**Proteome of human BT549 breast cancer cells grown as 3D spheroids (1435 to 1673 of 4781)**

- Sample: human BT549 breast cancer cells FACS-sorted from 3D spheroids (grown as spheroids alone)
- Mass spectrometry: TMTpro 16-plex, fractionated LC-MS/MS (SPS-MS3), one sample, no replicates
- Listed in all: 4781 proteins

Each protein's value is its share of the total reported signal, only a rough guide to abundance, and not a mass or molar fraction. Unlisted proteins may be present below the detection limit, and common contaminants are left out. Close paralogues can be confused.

Actin-related protein 2/3 complex subunit 5-like protein (ARPC5L): 0.015%; Small ribosomal subunit protein mS23 (MRPS23): 0.015%; General transcription factor 3C polypeptide 5 (GTF3C5): 0.015%; Oxygen-dependent coproporphyrinogen-III oxidase, mitochondrial (CPOX): 0.015%; Protein bicaudal D homolog 2 (BICD2): 0.015%; General transcription factor IIF subunit 2 (GTF2F2): 0.015%; Small ribosomal subunit protein bS1m (MRPS28): 0.015%; Superkiller complex protein 8 (SKIC8): 0.015%; Vinexin (SORBS3): 0.015%; Bifunctional methylenetetrahydrofolate dehydrogenase/cyclohydrolase, mitochondrial (MTHFD2): 0.015%; Intersectin-1 (ITSN1): 0.015%; Set1/Ash2 histone methyltransferase complex subunit ASH2 (ASH2L): 0.015%.
Programmed cell death protein 10 (PDCD10): 0.015%; Galactokinase (GALK1): 0.015%; Double-stranded RNA-binding protein Staufen homolog 2 (STAU2): 0.015%; Golgi resident protein GCP60 (ACBD3): 0.015%; Beta-catenin-like protein 1 (CTNNBL1): 0.015%; AP-1 complex subunit gamma-1 (AP1G1): 0.015%; Cytotoxic granule associated RNA binding protein TIA1 (TIA1): 0.015%; Phosphatidylethanolamine-binding protein 1 (PEBP1): 0.015%; Peptidyl-prolyl cis-trans isomerase-like 1 (PPIL1): 0.015%; 26S proteasome non-ATPase regulatory subunit 8 (PSMD8): 0.015%; Plasma alpha-L-fucosidase (FUCA2): 0.015%; Sorting nexin-9 (SNX9): 0.015%.
Golgi reassembly-stacking protein 2 (GORASP2): 0.015%; Probable ATP-dependent RNA helicase DDX41 (DDX41): 0.015%; Small ribosomal subunit protein mS35 (MRPS35): 0.014%; Exosome complex component 10 (EXOSC10): 0.014%; L-xylulose reductase (DCXR): 0.014%; Probable E3 ubiquitin-protein ligase HERC4 (HERC4): 0.014%; C-Jun-amino-terminal kinase-interacting protein 4 (SPAG9): 0.014%; Quinone oxidoreductase (CRYZ): 0.014%; Ras-related protein Rab-6A (RAB6A): 0.014%; Small ribosomal subunit protein uS10 (RPS20): 0.014%; THUMP domain-containing protein 1 (THUMPD1): 0.014%; Lysosomal acid glucosylceramidase (GBA1): 0.014%.
Serine/threonine-protein phosphatase 6 regulatory subunit 3 (PPP6R3): 0.014%; Serine/arginine repetitive matrix protein 1 (SRRM1): 0.014%; ATP-dependent RNA helicase DDX19A (DDX19A): 0.014%; Calponin-2 (CNN2): 0.014%; Cyclin-dependent kinase 5 (CDK5): 0.014%; Translational activator of cytochrome c oxidase 1 (TACO1): 0.014%; Chromodomain-helicase-DNA-binding protein 3 (CHD3): 0.014%; Torsin-1A (TOR1A): 0.014%; AP-3 complex subunit delta-1 (AP3D1): 0.014%; 5-hydroxymethyl-dUMP N-hydrolase (DNPH1): 0.014%; Ribonuclease P protein subunit p30 (RPP30): 0.014%; Cdc42-interacting protein 4 (TRIP10): 0.014%.
Protein NDRG1 (NDRG1): 0.014%; Cellular tumor antigen p53 (TP53): 0.014%; Crooked neck-like protein 1 (CRNKL1): 0.014%; Cyclin-dependent kinase 12 (CDK12): 0.014%; Polyadenylate-binding protein 2 (PABPN1): 0.014%; PDZ domain-containing protein GIPC1 (GIPC1): 0.014%; Protein FAM98B (FAM98B): 0.014%; Rab GTPase-activating protein 1 (RABGAP1): 0.014%; Ras-related protein Rab-11B (RAB11B): 0.014%; Thymidylate synthase (TYMS): 0.014%; Microtubule-associated protein RP/EB family member 3 (MAPRE3): 0.014%; Serine/arginine-rich splicing factor 6 (SRSF6): 0.014%.
Pre-mRNA-splicing factor ATP-dependent RNA helicase DHX16 (DHX16): 0.014%; Pituitary tumor-transforming gene 1 protein-interacting protein (PTTG1IP): 0.014%; Glia maturation factor beta (GMFB): 0.014%; Cyclin-K (CCNK): 0.014%; Sorting nexin-17 (SNX17): 0.014%; Cohesin subunit SA-2 (STAG2): 0.014%; Acetyl-coenzyme A synthetase, cytoplasmic (ACSS2): 0.014%; Aspartate--tRNA ligase, mitochondrial (DARS2): 0.014%; 28S rRNA (cytosine(4447)-C(5))-methyltransferase (NOP2): 0.014%; GTP-binding protein Rheb (RHEB): 0.014%; Protein Red (IK): 0.014%; Switch-associated protein 70 (SWAP70): 0.014%.
Large ribosomal subunit protein eL31 (RPL31): 0.014%; Gamma-enolase (ENO2): 0.014%; tRNA (guanine-N(7)-)-methyltransferase (METTL1): 0.014%; E3 ubiquitin-protein ligase BRE1B (RNF40): 0.014%; Mannose-1-phosphate guanylyltransferase catalytic subunit beta (GMPPB): 0.014%; Erbin (ERBIN): 0.014%; General transcription factor IIF subunit 1 (GTF2F1): 0.014%; S-formylglutathione hydrolase (ESD): 0.014%; IST1 homolog (IST1): 0.014%; Anamorsin (CIAPIN1): 0.014%; PC4 and SFRS1-interacting protein (PSIP1): 0.014%; Elongator complex protein 3 (ELP3): 0.014%.
RNA-binding protein Musashi homolog 2 (MSI2): 0.014%; Ras-related protein Rap-1A (RAP1A): 0.014%; Dihydropteridine reductase (QDPR): 0.014%; Retinoblastoma-binding protein 5 (RBBP5): 0.014%; Triokinase/FMN cyclase (TKFC): 0.014%; Pumilio homolog 3 (PUM3): 0.014%; RNA cytidine acetyltransferase (NAT10): 0.014%; Ribose-phosphate pyrophosphokinase 1 (PRPS1): 0.014%; Centrin-2 (CETN2): 0.014%; Deoxyuridine 5'-triphosphate nucleotidohydrolase, mitochondrial (DUT): 0.013%; Signal recognition particle 14 kDa protein (SRP14): 0.013%; Adenylate kinase isoenzyme 6 (AK6): 0.013%.
Protein DDI1 homolog 2 (DDI2): 0.013%; KH domain-containing RNA-binding protein QKI (QKI): 0.013%; Lysine-specific demethylase 3B (KDM3B): 0.013%; Casein kinase II subunit beta (CSNK2B): 0.013%; LIM domain only protein 7 (LMO7): 0.013%; NEDD8-conjugating enzyme Ubc12 (UBE2M): 0.013%; Aldo-keto reductase family 1 member C3 (AKR1C3): 0.013%; Histone deacetylase 1 (HDAC1): 0.013%; A-kinase anchor protein 8-like (AKAP8L): 0.013%; Serine/threonine-protein phosphatase 4 regulatory subunit 3A (PPP4R3A): 0.013%; Methionine synthase (MTR): 0.013%; SAP domain-containing ribonucleoprotein (SARNP): 0.013%.
Lactoylglutathione lyase (GLO1): 0.013%; Importin-4 (IPO4): 0.013%; Protein S100-A13 (S100A13): 0.013%; Brefeldin A-inhibited guanine nucleotide-exchange protein 1 (ARFGEF1): 0.013%; Prostaglandin reductase 2 (PTGR2): 0.013%; Cyclin-dependent kinase 2 (CDK2): 0.013%; Calcium homeostasis endoplasmic reticulum protein (CHERP): 0.013%; YTH domain-containing family protein 3 (YTHDF3): 0.013%; Proteasome subunit beta type-6 (PSMB6): 0.013%; Transmembrane emp24 domain-containing protein 10 (TMED10): 0.013%; 5'-nucleotidase domain-containing protein 3 (NT5DC3): 0.013%; Acetoacetyl-CoA synthetase (AACS): 0.013%.
Nucleolar complex protein 2 homolog (NOC2L): 0.013%; Serine/threonine-protein phosphatase 5 (PPP5C): 0.013%; V-type proton ATPase subunit H (ATP6V1H): 0.013%; Guanine nucleotide-binding protein-like 3 (GNL3): 0.013%; GTPase NRas (NRAS): 0.013%; Ubiquitin-like protein ISG15 (ISG15): 0.013%; Peptidyl-prolyl cis-trans isomerase E (PPIE): 0.013%; Symplekin (SYMPK): 0.013%; DNA-directed RNA polymerases I, II, and III subunit RPABC3 (POLR2H): 0.013%; Bromodomain-containing protein 4 (BRD4): 0.013%; ATP-binding cassette sub-family F member 2 (ABCF2): 0.013%; Coiled-coil domain-containing protein 25 (CCDC25): 0.013%.
Lanosterol synthase (LSS): 0.013%; Serine/threonine-protein kinase Nek9 (NEK9): 0.013%; Importin subunit alpha-5 (KPNA1): 0.013%; Acyl-protein thioesterase 1 (LYPLA1): 0.013%; Transcription elongation factor A protein-like 4 (TCEAL4): 0.013%; Rho guanine nucleotide exchange factor 1 (ARHGEF1): 0.013%; DNA polymerase delta catalytic subunit (POLD1): 0.013%; Leucine-rich repeat flightless-interacting protein 1 (LRRFIP1): 0.013%; Rab3 GTPase-activating protein non-catalytic subunit (RAB3GAP2): 0.013%; Zinc phosphodiesterase ELAC protein 2 (ELAC2): 0.013%; Peptidyl-prolyl cis-trans isomerase-like 4 (PPIL4): 0.013%; ATP-dependent RNA helicase DDX50 (DDX50): 0.013%.
Echinoderm microtubule-associated protein-like 4 (EML4): 0.013%; ATPase family gene 2 protein homolog A (AFG2A): 0.013%; tRNA (adenine(58)-N(1))-methyltransferase non-catalytic subunit TRM6 (TRMT6): 0.013%; tRNA methyltransferase 10 homolog C (TRMT10C): 0.013%; Translation initiation factor eIF2B subunit gamma (EIF2B3): 0.013%; 26S proteasome non-ATPase regulatory subunit 10 (PSMD10): 0.013%; Nucleolar protein 58 (NOP58): 0.013%; Bleomycin hydrolase (BLMH): 0.013%; Ubiquitin carboxyl-terminal hydrolase 8 (USP8): 0.013%; Exosome complex component RRP4 (EXOSC2): 0.013%; Reticulocalbin-2 (RCN2): 0.013%; Coiled-coil domain-containing protein 9 (CCDC9): 0.013%.
Pre-mRNA-splicing factor 38B (PRPF38B): 0.013%; Ubiquitin-conjugating enzyme E2 L3 (UBE2L3): 0.013%; Ras-related protein Rab-18 (RAB18): 0.013%; Phosphoserine phosphatase (PSPH): 0.013%; 3-mercaptopyruvate sulfurtransferase (MPST): 0.012%; Regulator of microtubule dynamics protein 1 (RMDN1): 0.012%; Calnexin (CANX): 0.012%; Rap1 GTPase-GDP dissociation stimulator 1 (RAP1GDS1): 0.012%; DNA fragmentation factor subunit alpha (DFFA): 0.012%; F-box only protein 22 (FBXO22): 0.012%; ADP-ribose pyrophosphatase, mitochondrial (NUDT9): 0.012%; Apoptosis regulator BAX (BAX): 0.012%.
Plastin-1 (PLS1): 0.012%; Polyglutamine-binding protein 1 (PQBP1): 0.012%; Protein transport protein Sec24D (SEC24D): 0.012%; Nexilin (NEXN): 0.012%; Long-chain-fatty-acid--CoA ligase 1 (ACSL1): 0.012%; SRSF protein kinase 1 (SRPK1): 0.012%; RNA helicase aquarius (AQR): 0.012%; 1-phosphatidylinositol 4,5-bisphosphate phosphodiesterase beta-3 (PLCB3): 0.012%; Protein CIP2A (CIP2A): 0.012%; Poly(A)-specific ribonuclease PARN (PARN): 0.012%; Vasodilator-stimulated phosphoprotein (VASP): 0.012%; Glutathione S-transferase LANCL1 (LANCL1): 0.012%.
Phosphatidylinositol 3-kinase regulatory subunit alpha (PIK3R1): 0.012%; GTP-binding protein 4 (GTPBP4): 0.012%; UDP-N-acetylhexosamine pyrophosphorylase-like protein 1 (UAP1L1): 0.012%; Sperm-associated antigen 7 (SPAG7): 0.012%; Adenylate kinase 4, mitochondrial (AK4): 0.012%; Helicase MOV-10 (MOV10): 0.012%; HLA class I histocompatibility antigen, A alpha chain (HLA-A): 0.012%; Replication factor C subunit 2 (RFC2): 0.012%; Small ribosomal subunit protein mS22 (MRPS22): 0.012%; Nitric oxide synthase-interacting protein (NOSIP): 0.012%; Guanine nucleotide-binding protein-like 1 (GNL1): 0.012%; Protein MEMO1 (MEMO1): 0.012%.
ATP-dependent RNA helicase DHX30 (DHX30): 0.012%; Isochorismatase domain-containing protein 1 (ISOC1): 0.012%; Density-regulated protein (DENR): 0.012%; RNA-binding protein 3 (RBM3): 0.012%; Eukaryotic translation initiation factor 1A, Y-chromosomal (EIF1AY): 0.012%; Regulation of nuclear pre-mRNA domain-containing protein 2 (RPRD2): 0.012%; SPRY domain-containing protein 4 (SPRYD4): 0.012%; Zinc finger protein ZPR1 (ZPR1): 0.012%; DNA-directed RNA polymerase II subunit RPB7 (POLR2G): 0.012%; Corrinoid adenosyltransferase MMAB (MMAB): 0.012%; Transmembrane 9 superfamily member 2 (TM9SF2): 0.012%; 3-ketoacyl-CoA thiolase, peroxisomal (ACAA1): 0.012%.
Coiled-coil domain-containing protein 134 (CCDC134): 0.012%; Unconventional myosin-Ie (MYO1E): 0.012%; Acyl-coenzyme A thioesterase 13 (ACOT13): 0.012%; SRA stem-loop-interacting RNA-binding protein, mitochondrial (SLIRP): 0.012%; Glutathione S-transferase Mu 4 (GSTM4): 0.012%; UDP-glucose 4-epimerase (GALE): 0.012%; CTP synthase 2 (CTPS2): 0.012%; Integrin alpha-6 (ITGA6): 0.012%; Microfibrillar-associated protein 1 (MFAP1): 0.012%; Rab GTPase-binding effector protein 1 (RABEP1): 0.012%; Tyrosine-protein phosphatase non-receptor type 12 (PTPN12): 0.012%; Mannose-6-phosphate isomerase (MPI): 0.012%.
Eukaryotic translation initiation factor 4 gamma 3 (EIF4G3): 0.012%; Uroporphyrinogen decarboxylase (UROD): 0.012%; Focal adhesion kinase 1 (PTK2): 0.012%; Serine/threonine-protein kinase Nek7 (NEK7): 0.012%; 1-phosphatidylinositol 4,5-bisphosphate phosphodiesterase gamma-1 (PLCG1): 0.012%; Nucleolar protein 16 (NOP16): 0.012%; Polypyrimidine tract-binding protein 3 (PTBP3): 0.012%; Importin subunit alpha-3 (KPNA4): 0.012%; Protein-lysine 6-oxidase (LOX): 0.012%; Procathepsin L (CTSL): 0.012%; Prolyl 3-hydroxylase 2 (P3H2): 0.012%; Phosphoribosyl pyrophosphate synthase-associated protein 1 (PRPSAP1): 0.012%.
Isocitrate dehydrogenase [NAD] subunit beta, mitochondrial (IDH3B): 0.012%; THO complex subunit 1 (THOC1): 0.012%; Ras-related protein Rab-4B (RAB4B): 0.012%; HBS1-like protein (HBS1L): 0.012%; Thymidine phosphorylase (TYMP): 0.012%; LIM and SH3 domain protein 1 (LASP1): 0.012%; Pirin (PIR): 0.012%; Signal recognition particle 9 kDa protein (SRP9): 0.012%; Inverted formin-2 (INF2): 0.012%; Phenylalanine--tRNA ligase alpha subunit (FARSA): 0.012%; Ribose-phosphate pyrophosphokinase 2 (PRPS2): 0.012%.